Title: Homo sapiens IRS1 (Insulin receptor substrate 1) (entries 1 to 193 of 386)

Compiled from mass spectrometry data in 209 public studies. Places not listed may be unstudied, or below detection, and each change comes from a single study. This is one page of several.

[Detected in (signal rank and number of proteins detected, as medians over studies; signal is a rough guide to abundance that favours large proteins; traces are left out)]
D283 Med cells | rank 1400 of 9600 (1 study)
NCI-H929 cells | rank 1600 of 8500 (1 study)
SNU-423 cells | rank 1600 of 6600 (1 study)
LM2 cells | rank 2100 of 7400 (1 study)
HCCLM3 cells | rank 1900 of 5800 (1 study)
urothelial cells (Homo sapiens with BK polyomavirus) | rank 2200 of 7500 (1 study)
LX-2 cells | rank 2300 of 7300 (2 studies, 2100 to 2600)
urothelial cells | rank 2400 of 7500 (1 study)
soleus muscle | rank 2200 of 5800 (1 study)
Hep3B2.1-7 cells | rank 2400 of 6600 (1 study)
mesangial cells | rank 2500 of 6800 (1 study)
ABC-1 cells | rank 1700 of 3300 (1 study)
metastatic pancreatic ductal adenocarcinoma tumor | rank 2500 of 7000 (1 study)
MCF-7 cells | rank 2500 of 6400 (18 studies, middle half 1900 to 3000)
breast tumor | rank 2000 of 3900 (2 studies, 1600 to 2400)
MCF7 and T47D cells | rank 2700 of 7400 (1 study)
MDA-MB-231-LM2 cells | rank 2400 of 5600 (1 study)
bone marrow mesenchymal stem cells | rank 2800 of 7100 (1 study)
iPSC-derived astrocytes (Homo sapiens with JC polyomavirus) | rank 2900 of 7600 (1 study)
limbal epithelial stem cells | rank 2200 of 4100 (1 study)
articular chondrocytes | rank 3000 of 7200 (1 study)
bronchial epithelial cells | rank 2600 of 5500 (1 study)
giant cell tumor of bone cells | rank 3000 of 7000 (1 study)
renal proximal tubular epithelial cells (Homo sapiens with BK polyomavirus) | rank 3200 of 7500 (1 study)
dermal fibroblasts | rank 3100 of 7100 (2 studies, 2500 to 3700)
mammary epithelial and breast cancer cell lines | rank 2400 of 4300 (1 study)
osteoblasts | rank 3100 of 7100 (1 study)
HPAC cells | rank 2900 of 6100 (1 study)
renal proximal tubular epithelial cells | rank 3300 of 7500 (1 study)
HCT116 cells | rank 3100 of 6700 (13 studies, middle half 2800 to 4200)
1BR3-hTERT cells | rank 3300 of 7400 (1 study)
MRC-5 cells | rank 2900 of 5900 (1 study)
osteosarcoma cells | rank 3200 of 7100 (1 study)
bronchial epithelial cells (Homo sapiens with Severe acute respiratory syndrome-related coronavirus) | rank 2900 of 5400 (1 study)
U-87 MG cells | rank 3400 of 7400 (1 study)
SaOS-2 cells | rank 2900 of 5400 (2 studies, 1900 to 4000)
NCI-H2030 cells | rank 3000 of 5600 (2 studies, 2800 to 3200)
tumor | rank 3200 of 6200 (1 study)
dental pulp stem cells | rank 2700 of 4400 (1 study)
MIA PaCa-2 cells | rank 3400 of 6800 (3 studies, 2800 to 3900)
MRC-5 cells (Homo sapiens with Simian adenovirus Y25 with Severe acute respiratory syndrome coronavirus 2) | rank 3200 of 5900 (1 study)
BT40 cells | rank 2800 of 4600 (1 study)
Hs 578T cells | rank 3100 of 5500 (1 study)
liver | rank 3500 of 7000 (3 studies, 1200 to 4500)
H441 cells | rank 3700 of 7700 (2 studies, 3100 to 4300)
MDA-MB-231 cells | rank 3400 of 6500 (12 studies, middle half 3000 to 3700)
fibroblasts (Homo sapiens with Murine respirovirus) | rank 3600 of 7300 (1 study)
EGI-1 cells | rank 3200 of 5800 (1 study)
cultured adipocytes | rank 3300 of 6000 (1 study)
AsPC-1 cells | rank 3100 of 5300 (2 studies, 2300 to 3900)
fibroblasts | rank 3700 of 7300 (1 study)
HT-29 cells | rank 3900 of 8300 (4 studies, 3400 to 4200)
lung | rank 4300 of 9800 (2 studies, 2600 to 6100)
OE33 cells | rank 3300 of 5500 (1 study)
DKFZ-BT40 cells | rank 3300 of 5600 (1 study)
pancreatic cancer cells | rank 3700 of 7000 (2 studies, 3000 to 4500)
JJN-3 cells | rank 4100 of 8400 (1 study)
adrenal gland | rank 3800 of 6900 (2 studies, 3300 to 4400)
RCC4 cells | rank 3700 of 6300 (1 study)
HT-1080 cells | rank 4300 of 8500 (2 studies)
bronchial epithelial cells (Homo sapiens with Severe acute respiratory syndrome coronavirus 2) | rank 3400 of 5400 (1 study)
kidney tubular epithelial cells | rank 4500 of 9200 (1 study)
A549 cells (Homo sapiens with Influenza B virus) | rank 3400 of 5300 (1 study)
SK-MEL-147 cells | rank 4200 of 8000 (1 study)
granulosa cells | rank 3600 of 5700 (1 study)
LPS141 cells | rank 3900 of 6600 (1 study)
U2OS cells | rank 4000 of 7000 (8 studies, middle half 3000 to 4600)
VL-17A cells | rank 3700 of 6100 (1 study)
T47D cells | rank 3800 of 6200 (2 studies, 3600 to 4000)
hepatocytes | rank 3500 of 5200 (1 study)
SW1990 cells | rank 4000 of 7000 (1 study)
DLD-1 cells | rank 4000 of 6600 (3 studies, 1700 to 4300)
HFFF-TERT fibroblasts (Homo sapiens with human cytomegalovirus) | rank 4200 of 7300 (1 study)
HMC3 cells | rank 4400 of 8100 (2 studies, 4200 to 4700)
WM239A cells | rank 4200 of 7100 (1 study)
SUM159PT cells | rank 3700 of 5600 (1 study)
embryonic stem cells | rank 4700 of 9000 (1 study)
MCF10A cells | rank 4300 of 7400 (3 studies, 3800 to 5500)
LP-1 cells | rank 4500 of 8100 (1 study)
mesenchymal stem cells | rank 4200 of 6900 (2 studies, 3400 to 5000)
A549 cells | rank 4500 of 7700 (8 studies, middle half 4000 to 4800)
MM.1S cells | rank 4500 of 7600 (2 studies, 4100 to 4800)
cerebral organoids | rank 4000 of 6100 (1 study)
HepG2 cells | rank 4600 of 8000 (6 studies, 1200 to 5700)
Huh7 cells | rank 5100 of 9800 (3 studies, 4600 to 6200)
TIG-3 cells | rank 4200 of 6700 (1 study)
Merkel cell carcinoma xenograft tumor (Homo sapiens with Mus musculus) | rank 5400 of 11000 (1 study)
1321N1 cells | rank 5400 of 11000 (1 study)
SNU-C5 cells (Homo sapiens with Escherichia coli) | rank 5000 of 9100 (1 study)
hTERT RPE-1 cells | rank 4400 of 7100 (1 study)
DKFZ-BT66 cells | rank 4000 of 5700 (1 study)
PSN1 cells | rank 5000 of 8900 (1 study)
HaCaT cells | rank 5100 of 9000 (2 studies, 3400 to 6700)
SNU-C5 cells | rank 4800 of 8000 (1 study)
NCI-H292 cells | rank 4100 of 6000 (1 study)
Jurkat cells | rank 4700 of 7500 (3 studies, 4000 to 5900)
BT-549 cells | rank 4500 of 7000 (1 study)
BLM cells | rank 4800 of 7700 (1 study)
MEL202 R625G-DEG cells | rank 4900 of 7900 (1 study)
HFFF-TERT fibroblasts (Homo sapiens with Human betaherpesvirus 5) | rank 4900 of 7800 (1 study)
A549 cells (Homo sapiens with Influenza A virus) | rank 5100 of 8600 (1 study)
jejunal enteroids | rank 4600 of 6700 (1 study)
colon organoids | rank 4800 of 7400 (1 study)
GAMG cells | rank 4900 of 7400 (1 study)
foreskin fibroblasts | rank 4900 of 7200 (1 study)
PC-3 cells | rank 5100 of 7500 (1 study)
ARPE-19 cells | rank 5300 of 8300 (1 study)
induced pluripotent stem cells | rank 5900 of 9600 (3 studies, 4500 to 6100)
OPM-2 cells | rank 5500 of 8100 (1 study)
cultured cancer cells | rank 5700 of 8300 (1 study)
embryoid bodies | rank 6100 of 9500 (1 study)
SH-SY5Y cells | rank 5800 of 8400 (1 study)
MDA-MB-468 cells | rank 6800 of 11000 (1 study)
prostate cancer cells | rank 6400 of 9600 (1 study)
colorectal tumor | rank 6900 of 10000 (1 study)

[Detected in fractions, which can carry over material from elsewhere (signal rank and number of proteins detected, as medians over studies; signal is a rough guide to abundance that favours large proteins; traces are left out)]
HEK293 cells, soluble fraction | rank 550 of 4300 (1 study)

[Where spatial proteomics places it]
nucleus | U2OS cells, NCI-H1975 cells
cytosol | NCI-H2009 cells, SGBS adipocytes
cytoplasm | liver

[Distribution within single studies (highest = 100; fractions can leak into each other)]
bone cancer cell lines 100, soft tissue cancer cell lines 66, large intestine cancer cell lines 66, stomach cancer cell lines 63, down to autonomic ganglia cancer cell lines 30
MCF7 cells 100, LCC2 cells 38, HCC70 cells 27, HCC1569 cells 21, down to SK-BR-3 cells 16
MCF7 cells 100, HCC1143 cells 48, MDA-MB-157 cells 37, HCC38 cells 27, down to T47D cells 18
MDA-MB-453 cells 100, SUM185PE cells 97, MDA-MB-231 cells 95, HCC2157 cells 69, down to HCC1937 cells 43
HPB-ALL cells 100, P30-OHKUBO cells 74, LC4-1 cells 68, KOPN-8 cells 54, down to COG-LL-394h cells 9
U2OS cells 100, HCT116 cells 75, RPE1 cells 33, HEK293T cells 8
MCF7 cells 100, SK-MEL-147 cells 41, NCI-H2030 cells 31, BLM cells 28, down to A431 cells 7
HPAC cells 100, MIA PaCa-2 cells 99, AsPC-1 cells 59, SW1990 cells 48, down to PANC-1 cells 2

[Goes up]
22Rv1 prostate cancer cells vs benign RWPE-1 cells, both in MEM [human 22Rv1 prostate cancer cells vs human RWPE-1 benign prostate epithelial cells]: 1.8× (n=3)
gefitinib (48 h) vs untreated, both with control siRNA [human A431 epidermoid carcinoma cells]: 1.3× (n=3)
NS1 G184R vs NS1 G184 virus (dsRNA-binding mutant, F103/M106 background) [human A549 cells]: quantified only in dsRBD mutant FM G184R (n=6)
TGS1 knockdown vs control shRNA [human acute myeloid leukaemia cells]: 2× (n=3)
DZNep vs vehicle, SARS-CoV-2 infected [primary normal human bronchial epithelial cells (NHBE) grown in culture]: 1.7× (n=6)
Torin vs DMSO [cultured human cells (FamC set)]: 1.4× (n=4)
embryoid body differentiation vs undifferentiated stem cells [embryoid bodies differentiated from human HS980 embryonic stem cells vs human HS980 embryonic stem cells]: 1.4× (n=3)
doxycycline-induced EWSR1-FLI1 knockdown vs untreated [human EW-22 Ewing sarcoma cells with doxycycline-inducible EWSR1-FLI1 shRNA]: 2.3× (n=3)
neoplastic parenchyma vs histologically healthy acinar parenchyma [microdissected parenchymal regions of pancreas from pancreatic ductal adenocarcinoma patients]: 2.9× (n=9)
ATP5F1B knockout vs wild type [human HEK293 cells]: quantified only in ATP5F1B KO (n=3)
SDHA knockout vs control [human HEK293 cells]: quantified only in SDHA KO (n=3)
DMAG-17 (3 days) vs untreated [proliferative early-passage human IMR90 lung fibroblasts]: 2.3× (n=3)
passage 0 vs day 17 of differentiation [human induced pluripotent stem cells differentiated into keratinocytes in culture]: 1.9× (n=5)
day 21 of differentiation vs day 0 iPSCs [human Ff-I01 iPSCs differentiated into hepatocyte-like cells in 2D culture]: 2.6× (n=3)
transformed M1B26 cells vs MCF10A cells [FACS-sorted green-labelled human M1B26 cells (transformed MCF10A derivative) vs FACS-sorted red-labelled human MCF10A breast epithelial cells]: quantified only in M1B26 alone (n=5)
day 59 duct-like organoids vs day 13 pancreatic progenitors [pancreatic cells differentiated in vitro from human embryonic stem cell line HUES8]: 1.3× (n=3)
PC3 prostate cancer cells vs benign RWPE-1 cells, both in MEM [human PC3 prostate cancer cells vs human RWPE-1 benign prostate epithelial cells]: 6.4× (n=3)
doxycycline-induced EWSR1-FLI1 knockdown vs untreated [human POE Ewing sarcoma cells with doxycycline-inducible EWSR1-FLI1 shRNA]: 1.6× (n=3)
KSFM vs MEM culture medium in RWPE-1 cells [human RWPE-1 benign prostate epithelial cells]: 2.6× (n=3)
temozolomide for 21 days vs untreated [human U251 glioblastoma cells under continuous temozolomide treatment]: 1.8× (n=5)

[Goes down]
influenza A virus infection (18 h) vs mock [human A549 cells]: 2.6× (n=3)
osteogenic induction for 14 days vs growth medium (day 0), mock control cells [human ASC/TERT1 adipose-derived mesenchymal stem cells carrying an empty vector]: 2.2× (n=3)
osteogenic induction for 14 days vs growth medium (day 0), control shRNA cells [human ASC/TERT1 adipose-derived mesenchymal stem cells carrying a control shRNA vector]: 1.7× (n=3)
EBV infection (2 days) vs uninfected [primary B cells isolated from human peripheral blood and cultured]: 2.5× (n=3)
EBV infection (4 days) vs uninfected [primary B cells isolated from human peripheral blood and cultured]: 2.2× (n=3)
EBV infection (14 days) vs uninfected [primary B cells isolated from human peripheral blood and cultured]: 3.3× (n=3)
triple-negative breast tumor vs matched adjacent non-tumor tissue [surgically resected breast tissue from patients with triple-negative breast cancer]: 1.9× (n=9)
SARS-CoV-2 infection vs mock, both vehicle-treated [primary normal human bronchial epithelial cells (NHBE) grown in culture]: 2.1× (n=6)
covalent PIN1 inhibitor CL41 vs DMSO [cultured human cells]: 1.6× (n=2)
covalent PIN1 inhibitor CL71 vs DMSO [cultured human cells]: 1.7× (n=2)
cycloheximide (100 µg/ml, 24 h) vs DMSO [human HEK293 cells]: 2× (n=3)
CC-885 (1 µM, 24 h) vs DMSO [human HEK293 cells]: 1.6× (n=3)
MG132 vs DMSO in complete medium [human HEK293T cells]: 1.7× (n=4)
MG132 vs DMSO in cysteine-free medium [human HEK293T cells]: 2× (n=4)
narciclasine (24 h) vs DMSO [human HMC3 microglial cells]: 2.6× (n=3)
Torin2 (24 h) vs DMSO [human HMC3 microglial cells]: 1.8× (n=3)
6 h (S phase) vs 0 h after release from palbociclib arrest [human hTERT-RPE-1 cells synchronised with palbociclib]: 1.4× (n=2)
10 h (G2) vs 0 h after release from palbociclib arrest [human hTERT-RPE-1 cells synchronised with palbociclib]: 1.5× (n=2)
iPSC 201B7 vs parental dermal fibroblasts [human induced pluripotent stem cells 201B7 vs human dermal fibroblasts HDF1388 in culture]: 4.8× (n=3)
day 10 of neuronal differentiation vs undifferentiated iPSCs [human KOLF2.1J iPSCs differentiated into neurons in culture]: 2.2× (n=5)
day 7 of differentiation vs day 0 iPSCs [human Ff-I01 iPSCs differentiated into hepatocyte-like cells in 2D culture]: 1.9× (n=3)
day 9 of differentiation vs day 0 iPSCs [human Ff-I01 iPSCs differentiated into hepatocyte-like cells in 2D culture]: 2× (n=3)
basal-out suspension culture vs Matrigel culture, both in differentiation medium for 6 days [human jejunal enteroids derived from adult stem cells]: 2.9× (n=4)
apical-out suspension culture vs Matrigel culture, both in differentiation medium for 6 days [human jejunal enteroids derived from adult stem cells]: quantified only in Matrigel enteroids (n=4)
erdafitinib-resistant vs parental [human JMSU1 bladder cancer cells]: 1.9× (n=3)
large cell neuroendocrine carcinoma vs adenocarcinoma [early-stage non-small cell lung cancer tumours]: 1.5× (n=10)
doxycycline-induced expanded PABPN1 (Ala16) vs vehicle [cytosolic fraction of human MB135 myoblasts with inducible PABPN1 Ala16]: 1.6× (n=3)
co-culture with neural progenitor cells vs spheroids alone [human MCF-7 breast cancer cells FACS-sorted from 3D spheroids]: 1.4× (n=4)
long-term estrogen-deprived (LTED) vs parental, both serum-starved and unstimulated [human MCF7 breast cancer cells]: 4.6× (n=3)
tamoxifen-resistant (TAMR) vs parental, both serum-starved and unstimulated [human MCF7 breast cancer cells]: 2.8× (n=3)
long-term estrogen-deprived (LTED) cells in their own estrogen-free medium vs parental cells in normal medium [human MCF7 breast cancer cells]: 3.6× (n=3)
tamoxifen-resistant (TAMR) cells with 4-hydroxytamoxifen vs parental cells in normal medium [human MCF7 breast cancer cells]: 2.3× (n=3)
long-term estrogen deprivation vs parental regular medium [human MCF7 breast cancer cells]: 5.5× (n=3)
CD44 siRNA knockdown vs control [human MDA-MB-468 breast cancer cells]: 1.6× (n=3)
IFN-γ (48 h) vs no IFN-γ, both with negative control siRNA [human NCI-H1944 lung adenocarcinoma cells]: 1.3× (n=3)
PRLX-93936 (500 nM, 10 h) vs DMSO [human PANC-1 pancreatic cancer cells]: 2× (n=3)
RMC-7977 (168 h) vs DMSO [human PANC-1 pancreatic cancer cells]: 1.6× (n=3)
500 nM brequinar (7 days) vs DMSO [human PaTu-8902 pancreatic cancer cells]: 1.6× (n=3)
5 uM brequinar (7 days) vs DMSO [human PaTu-8902 pancreatic cancer cells]: 1.6× (n=3)
5 uM brequinar (24 h) vs DMSO [human PaTu-8988T pancreatic cancer cells]: 1.3× (n=3)
10 µM TBBPA vs DMSO (4 days) [in vitro differentiated human SGBS adipocytes]: 2× (n=4)
10 µM TCBPA vs DMSO (4 days) [in vitro differentiated human SGBS adipocytes]: 2.5× (n=4)
rosiglitazone vs DMSO (8 days) [in vitro differentiated human SGBS adipocytes]: 1.7× (n=3)
10 µM TBBPA vs DMSO (8 days) [in vitro differentiated human SGBS adipocytes]: 3.9× (n=4); this study has 3 more such comparisons
acidic pH 6.4 vs pH 7.4, both in hypoxia [human SW1222 colorectal cancer cells]: quantified only in hypoxia pH 7.4 (n=3)
2% DMSO vs N2B27 medium without DMSO [human naive pluripotent stem cells differentiated in 2D culture toward trophectoderm]: 1.7×